LOC100282964 Carboxypeptidase, Zea mays

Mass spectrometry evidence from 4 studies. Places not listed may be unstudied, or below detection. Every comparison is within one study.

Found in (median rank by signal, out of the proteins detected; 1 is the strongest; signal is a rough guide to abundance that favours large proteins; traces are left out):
• leaf | no. 360 of 1700 (1 study)
• root | no. 1800 of 3100 (2 studies, 670 to 2900)

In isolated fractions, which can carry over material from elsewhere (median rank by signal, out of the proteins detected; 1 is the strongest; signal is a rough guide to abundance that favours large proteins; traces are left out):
• root apoplast, apoplastic fluid | no. 250 of 1200 (1 study)